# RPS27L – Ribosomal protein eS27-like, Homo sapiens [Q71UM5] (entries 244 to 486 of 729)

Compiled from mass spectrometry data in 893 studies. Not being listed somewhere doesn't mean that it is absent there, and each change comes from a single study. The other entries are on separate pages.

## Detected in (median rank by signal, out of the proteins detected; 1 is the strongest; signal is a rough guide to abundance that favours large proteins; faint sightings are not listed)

* brain; no. 1300 of 4700 (3 studies, 680 to 2500)
* monocyte-derived macrophages; no. 1400 of 5700 (6 studies, 360 to 2700)
* A549-ACE2 cells (Homo sapiens with Severe acute respiratory syndrome coronavirus 2); no. 1400 of 5400 (2 studies, 660 to 2100)
* HGEK-16 gingival keratinocytes (Homo sapiens with Aggregatibacter aphrophilus with Aggregatibacter actinomycetemcomitans); no. 1100 of 3300 (1 study)
* epidermal keratinocytes; no. 1000 of 2900 (3 studies, 870 to 1800)
* T47D cells; no. 1200 of 3700 (6 studies, 420 to 2900)
* H4 cells; no. 1400 of 5100 (1 study)
* trophoblast stem cells; no. 1400 of 5200 (2 studies, 1300 to 1500)
* myoblasts; no. 1000 of 2700 (2 studies, 840 to 1200)
* MO3.13 cells; no. 920 of 2200 (2 studies, 910 to 930)
* foreskin fibroblasts; no. 1400 of 4900 (2 studies, 670 to 2100)
* colon goblet cells; no. 1600 of 6800 (1 study)
* MCF-7 cells; no. 1300 of 4600 (20 studies, middle half 1100 to 1500)
* urothelial cells (Homo sapiens with BK polyomavirus); no. 1700 of 7500 (1 study)
* distal colon; no. 780 of 1600 (1 study)
* transplanted colon organoids; no. 1300 of 4700 (1 study)
* urothelial cells; no. 1700 of 7500 (1 study)
* lung; no. 1700 of 7300 (4 studies, 530 to 5100)
* proximal colon; no. 780 of 1600 (1 study)
* SK-MEL-28 cells; no. 1700 of 7000 (2 studies, 1600 to 1800)
* DLD-1 cells; no. 1400 of 5200 (6 studies, 450 to 2300)
* HGEK-16 gingival keratinocytes; no. 1100 of 3100 (1 study)
* pelvis; no. 1500 of 5400 (1 study)
* breast; no. 1400 of 5000 (2 studies, 1200 to 1600)
* NCI-H2030 cells; no. 1500 of 5600 (2 studies, 1400 to 1600)
* LS180 cells; no. 2100 of 11000 (1 study)
* QH cells; no. 1200 of 3500 (1 study)
* Hs 578T cells; no. 1500 of 5600 (2 studies, 980 to 2100)
* valve interstitial cells; no. 1800 of 7600 (1 study)
* melanoma; no. 1800 of 7300 (3 studies, 800 to 1800)
* mature monocyte-derived dendritic cells; no. 1300 of 3800 (1 study)
* ovarian carcinoma; no. 1400 of 4400 (1 study)
* proximal tubular epithelial cells; no. 1600 of 6400 (1 study)
* kidney organoids; no. 1300 of 3800 (2 studies, 1100 to 1400)
* HepAD38 cells; no. 1400 of 4400 (1 study)
* AML blasts; no. 1600 of 5800 (2 studies, 350 to 2900)
* skeletal muscle; no. 1300 of 3700 (6 studies, 890 to 2700)
* glioblastoma; no. 1700 of 6400 (3 studies, 1300 to 2600)
* pericytes (Homo sapiens with Severe acute respiratory syndrome coronavirus 2); no. 1700 of 6500 (1 study)
* intestinal epithelial cell monolayers; no. 1600 of 5500 (1 study)
* prostate cancer cells; no. 2000 of 8400 (2 studies, 1100 to 2800)
* RKO cells; no. 1500 of 4700 (8 studies, middle half 1100 to 2600)
* iPSC-derived endothelial cells; no. 1800 of 6700 (1 study)
* intermediate monocytes; no. 1400 of 4100 (1 study)
* HGEK-16 gingival keratinocytes (Homo sapiens with Aggregatibacter aphrophilus); no. 1200 of 3300 (1 study)
* HK-2 cells; no. 1500 of 4600 (2 studies, 1100 to 1900)
* mature monocyte-derived dendritic cells (Homo sapiens with human herpesvirus 1); no. 1300 of 3800 (1 study)
* skeletal muscle myotubes; no. 1300 of 3400 (2 studies, 1100 to 1400)
* HGEK-16 gingival keratinocytes (Homo sapiens with Aggregatibacter actinomycetemcomitans); no. 1300 of 3300 (1 study)
* RPTEC/TERT1 cells; no. 1300 of 3300 (2 studies, 1200 to 1300)
* OV81.2 cells; no. 1900 of 7200 (1 study)
* colon mucosa; no. 1300 of 3300 (3 studies, 740 to 1500)
* rectal cancer; no. 1400 of 4000 (1 study)
* embryoid bodies; no. 1900 of 7200 (1 study)
* SK-MEL-239 cells; no. 1500 of 4700 (1 study)
* monocyte-derived mature dendritic cells; no. 1400 of 3900 (1 study)
* THP-1 macrophages; no. 1700 of 5500 (3 studies, 1600 to 2300)
* bronchial epithelial cells; no. 1500 of 4600 (2 studies, 1300 to 1700)
* pericytes (Homo sapiens with Human immunodeficiency virus 1 with Severe acute respiratory syndrome coronavirus 2); no. 1800 of 6500 (1 study)
* Calu-3 cells (Homo sapiens with Severe acute respiratory syndrome coronavirus 2); no. 2000 of 7400 (3 studies, 290 to 3200)
* MDA-MB-415 cells; no. 1500 of 4000 (1 study)
* sperm; no. 1600 of 4500 (4 studies, 1300 to 2900)
* ME-1 cells; no. 1800 of 5800 (1 study)
* placental villi; no. 1300 of 3200 (1 study)
* cancer cell lines; no. 2000 of 7300 (1 study)
* HaCaT cells; no. 1900 of 6200 (4 studies, 620 to 3400)
* HPNE cells; no. 1700 of 4900 (1 study)
* monocyte-derived mature dendritic cells (Homo sapiens with Human alphaherpesvirus 1); no. 1500 of 3900 (1 study)
* midbrain organoids; no. 1900 of 6300 (1 study)
* 22Rv1 cells; no. 1800 of 5600 (6 studies, 1100 to 3700)
* U937 cells; no. 1700 of 4900 (5 studies, 750 to 2700)
* bile duct; no. 1600 of 4600 (1 study)
* QBI-293 cells; no. 2000 of 7000 (1 study)
* OMM2.3 cells; no. 1400 of 3300 (1 study)
* MKN cells; no. 1200 of 2200 (1 study)
* thyroid; no. 1100 of 2000 (2 studies, 970 to 1300)
* H441 cells; no. 2200 of 7700 (2 studies, 1800 to 2500)
* iPSC-derived podocytes; no. 1400 of 3400 (1 study)
* H226 cells; no. 1400 of 3100 (1 study)
* medulloblastoma; no. 2200 of 7700 (2 studies, 1500 to 2800)
* DKFZ-BT40 cells; no. 1900 of 5600 (1 study)
* THP-1 cells; no. 1700 of 4800 (12 studies, middle half 1200 to 2400)
* anus; no. 1300 of 2600 (1 study)
* bronchial epithelial cells (Homo sapiens with Severe acute respiratory syndrome-related coronavirus); no. 1800 of 5400 (1 study)
* coronary artery endothelial cells; no. 1700 of 4700 (3 studies, 1100 to 1800)
* iPSC-derived cardiac cells; no. 2100 of 6800 (1 study)
* Mast97 cells; no. 2300 of 8700 (1 study)
* A549-ACE2 cells; no. 1800 of 5400 (2 studies, 1600 to 2100)
* terminal ileum; no. 980 of 1500 (1 study)
* outer annulus fibrosus; no. 980 of 1500 (1 study)
* SUM159PT cells; no. 2000 of 6200 (2 studies, 1500 to 2500)
* heart; no. 1600 of 4200 (3 studies, 1400 to 1700)
* medulla oblongata; no. 1400 of 2900 (1 study)
* PC-3 cells; no. 2200 of 7200 (6 studies, 150 to 3400)
* meningioma; no. 1200 of 2100 (1 study)
* KCNR cells; no. 2400 of 8700 (1 study)
* A549 cells (Homo sapiens with Severe acute respiratory syndrome coronavirus 2); no. 2000 of 6000 (2 studies, 1200 to 2800)
* HL-60 cells; no. 1700 of 4600 (4 studies, 170 to 3600)
* HFE cells; no. 1100 of 1700 (1 study)
* temporal lobe; no. 1600 of 3800 (1 study)
* dermal microvascular endothelial cells; no. 2100 of 6700 (2 studies, 610 to 3600)
* type 2 skeletal muscle fibers; no. 1100 of 1900 (1 study)
* renal proximal tubular epithelial cells; no. 2300 of 7500 (1 study)
* renal proximal tubular epithelial cells (Homo sapiens with BK polyomavirus); no. 2300 of 7500 (1 study)
* prostate; no. 1800 of 4700 (2 studies, 1700 to 1900)
* Kasumi-1 cells; no. 1900 of 5200 (2 studies, 1300 to 2600)
* type 1 skeletal muscle fibers; no. 1200 of 1900 (1 study)
* iPS cells; no. 1800 of 4300 (3 studies, 550 to 1800)
* skeletal muscle fibers; no. 1300 of 2400 (4 studies, 1000 to 1400)
* Mono-Mac-6 cells; no. 2100 of 6000 (1 study)
* SK-OV-3 cells; no. 1700 of 3900 (1 study)
* COR-L24 cells; no. 2500 of 8500 (1 study)
* peripheral blood leukocytes; no. 1700 of 4100 (1 study)
* CD8+ CAR-T cells; no. 2200 of 6400 (1 study)
* ChiPS4 cells; no. 1700 of 3900 (1 study)
* mature monocyte-derived dendritic cells (Homo sapiens with human herpesvirus 2); no. 1700 of 3800 (1 study)
* OKF6/TERT1 cells; no. 1800 of 4100 (1 study)
* OV231 cells; no. 2300 of 7200 (1 study)
* infrarenal aorta; no. 1300 of 2300 (1 study)
* SaOS-2 cells; no. 2100 of 5400 (2 studies, 1300 to 2800)
* left atrial appendage; no. 1300 of 2200 (1 study)
* MAST109 cells; no. 2600 of 8700 (1 study)
* Capan-2 cells; no. 2000 of 4900 (1 study)
* GP2d cells; no. 2300 of 6700 (1 study)
* lung tumor; no. 1900 of 4700 (5 studies, 300 to 3200)
* ACHN cells; no. 1700 of 3400 (1 study)
* monocyte-derived mature dendritic cells (Homo sapiens with Human alphaherpesvirus 2); no. 1800 of 3900 (1 study)
* glomeruli; no. 1800 of 3800 (2 studies, 1000 to 2500)
* brainstem organoids; no. 1600 of 3000 (1 study)
* neural stem cell spheroids; no. 1500 of 2600 (1 study)
* vertebra; no. 2200 of 5700 (1 study)
* left atrium; no. 2100 of 5300 (1 study)
* Calu-3 cells; no. 2500 of 7400 (2 studies, 1800 to 3200)
* placental villi (Homo sapiens with Zika virus); no. 1600 of 3200 (1 study)
* HEL92.1.7 cells; no. 2200 of 5800 (1 study)
* pancreatic tumor epithelium; no. 1600 of 3200 (1 study)
* Huh7 cells (Homo sapiens with SARS coronavirus); no. 2300 of 6500 (1 study)
* HCT-15 cells; no. 2200 of 5900 (2 studies, 2000 to 2500)
* UM-UC-3 cells; no. 2100 of 5200 (1 study)
* U251 cells; no. 2100 of 5200 (3 studies, 120 to 3600)
* exocrine pancreas parenchyma; no. 1500 of 2500 (1 study)
* bone marrow stromal stem cells; no. 1800 of 3700 (1 study)
* tear fluid; no. 1700 of 3200 (2 studies, 1600 to 1800)
* MM6 cells; no. 2300 of 5900 (1 study)
* skin mast cells; no. 1600 of 2900 (1 study)
* iPSC-derived cardioids; no. 2000 of 4600 (1 study)
* H4 neuroglioma cells; no. 1800 of 3500 (1 study)
* appendix; no. 1400 of 2000 (1 study)
* CuFi-5 cells; no. 1800 of 3700 (1 study)
* HSMM-C3 cells; no. 1900 of 4100 (1 study)
* THP-1 cells (Homo sapiens with Mycobacterium marinum); no. 1700 of 3100 (1 study)
* pancreatic cancer cells; no. 2600 of 7000 (2 studies, 1000 to 4100)
* PNT1A cells; no. 2200 of 5300 (1 study)
* kidney tubular epithelial cells; no. 2900 of 9200 (1 study)
* NB4 cells; no. 2100 of 4900 (2 studies, 1800 to 2500)
* frontal cortex; no. 2200 of 5300 (2 studies, 1400 to 3100)
* cartilage chondrocytes; no. 1700 of 3100 (1 study)
* Caco-2 cells; no. 2500 of 6800 (3 studies, 1400 to 3400)
* Huh7 cells (Homo sapiens with Severe acute respiratory syndrome coronavirus 2); no. 2400 of 5900 (2 studies, 660 to 4100)
* internal thoracic artery endothelial cells; no. 1700 of 3000 (1 study)
* visceral adipose tissue; no. 1500 of 2300 (1 study)
* K029A cells; no. 2500 of 6600 (1 study)
* NT2-D1 cells; no. 2200 of 5000 (1 study)
* SKM-1 cells; no. 2400 of 6000 (1 study)
* bronchial epithelial cells (Homo sapiens with Severe acute respiratory syndrome coronavirus 2); no. 2300 of 5400 (1 study)
* adipose tissue mast cells; no. 1700 of 3000 (1 study)
* kidney; no. 1700 of 2800 (4 studies, 700 to 2100)
* H9 embryonic stem cells; no. 2100 of 4600 (1 study)
* KG-1a cells; no. 2400 of 6000 (1 study)
* medulloblastoma tumor; no. 2900 of 8300 (1 study)
* Expi293F cells; no. 1900 of 3400 (1 study)
* 3D bone model; no. 1900 of 3300 (1 study)
* ECRF24 cells; no. 1900 of 3300 (1 study)
* UT-7 cells; no. 2500 of 5900 (1 study)
* A-498 cells; no. 1900 of 3300 (1 study)
* skull; no. 2300 of 5100 (1 study)
* DKFZ-BT66 cells; no. 2500 of 5700 (1 study)
* RS4;11 cells; no. 2500 of 5800 (1 study)
* AsPC-1 cells; no. 2400 of 5300 (2 studies, 2300 to 2500)
* Hep3B2.1-7 cells; no. 2700 of 6600 (1 study)
* monocytes; no. 2100 of 3900 (1 study)
* SK-N-SH cells (Homo sapiens with Severe acute respiratory syndrome coronavirus 2); no. 2300 of 4600 (1 study)
* pancreatic stroma; no. 2400 of 5300 (1 study)
* tumor pericytes; no. 2500 of 5600 (1 study)
* NBL-S cells; no. 2100 of 3900 (1 study)
* TT cells; no. 3000 of 8100 (1 study)
* BT-549 cells; no. 2600 of 6100 (2 studies, 2600 to 2700)
* SNU-423 cells; no. 2700 of 6600 (1 study)
* MDA-MB-468 cells; no. 2800 of 6700 (3 studies, 1100 to 4300)
* left ventricle; no. 2600 of 5600 (4 studies, 1700 to 2600)
* KM12L4a cells; no. 2600 of 5600 (1 study)
* SET-2 cells; no. 2700 of 5900 (1 study)
* cortical organoids; no. 2700 of 6100 (1 study)
* HSB-2 cells; no. 2000 of 3300 (1 study)
* Caki-1 cells; no. 2000 of 3400 (1 study)
* VCaP cells; no. 3000 of 7100 (1 study)
* hippocampus; no. 2300 of 4200 (1 study)
* SW620 cells; no. 2600 of 5200 (2 studies, 830 to 4300)
* pancreatic cancer cell lines; no. 2100 of 3500 (1 study)
* parietal cortex; no. 2200 of 3700 (1 study)
* paraganglioma; no. 2100 of 3500 (1 study)
* LM3 cells; no. 2600 of 5300 (1 study)
* kidney tubulointerstitium; no. 3000 of 6800 (1 study)
* PLB-985 cells; no. 2800 of 5900 (1 study)
* glioblastoma stem cells; no. 2100 of 3400 (1 study)
* A549 cells (Homo sapiens with Human adenovirus C serotype 5); no. 2700 of 5600 (1 study)
* dental pulp stem cells; no. 2400 of 4400 (1 study)
* SK-N-SH cells; no. 2100 of 3300 (1 study)
* prefrontal cortex; no. 3400 of 8500 (1 study)
* UPMM2 cells; no. 2000 of 3000 (1 study)
* Burkitt lymphoma tumor; no. 2600 of 4900 (1 study)
* cancer-associated fibroblasts; no. 3000 of 6700 (2 studies, 1800 to 4300)
* placenta barrier model; no. 3100 of 7000 (1 study)
* OECM-1 cells; no. 3100 of 6700 (1 study)
* SK-N-SH cells (Homo sapiens with West Nile virus); no. 2100 of 3200 (1 study)
* NCI-H838 cells; no. 2100 of 3100 (1 study)
* peripheral blood leukemia cells; no. 2800 of 5600 (3 studies, 2800 to 3100)
* induced neurons; no. 3300 of 7600 (3 studies, 300 to 3700)
* right atrium; no. 2800 of 5200 (2 studies, 2000 to 3500)
* blood neutrophils; no. 2400 of 4100 (3 studies, 1500 to 2400)
* temporal artery; no. 2500 of 4200 (1 study)
* C-28/I2 cells; no. 2400 of 3800 (1 study)
* HK-2 cells (Homo sapiens with Severe acute respiratory syndrome coronavirus 2); no. 2500 of 4300 (1 study)
* regulatory T cells; no. 2100 of 3100 (1 study)
* U1 cells (Homo sapiens with Human immunodeficiency virus 1); no. 3100 of 6400 (1 study)
* SK-N-SH cells (Homo sapiens with Japanese encephalitis virus); no. 2200 of 3200 (1 study)
* HFFF2 cells; no. 3200 of 6700 (1 study)
* bone marrow mesenchymal stem cells; no. 2900 of 5500 (2 studies, 2000 to 3900)
* PL-21 cells; no. 3000 of 5700 (1 study)
* CD34+ bone marrow cells; no. 2500 of 4100 (1 study)
* craniopharyngioma; no. 2400 of 3600 (1 study)
* cerebral cortex; no. 3100 of 6100 (2 studies, 3000 to 3300)
* metastatic pancreatic ductal adenocarcinoma tumor; no. 3400 of 7000 (1 study)
* SeAx cells; no. 2400 of 3500 (1 study)
* endothelial cells; no. 2700 of 4300 (1 study)
* KG-1 cells; no. 3200 of 6000 (1 study)
* AC16 cells (Homo sapiens with Severe acute respiratory syndrome coronavirus 2); no. 2700 of 4400 (1 study)
* Caco-2 cells (Homo sapiens with Severe acute respiratory syndrome coronavirus 2); no. 3500 of 7400 (1 study)
* synovial membrane; no. 3500 of 7000 (1 study)
* intracellular in epithelial cells (Pseudomonas aeruginosa with Homo sapiens); no. 2700 of 4200 (1 study)
* urothelial tumoroids; no. 2600 of 3800 (1 study)
* substantia nigra; no. 3100 of 5200 (1 study)
* peripheral blood AML blasts; no. 3200 of 5500 (1 study)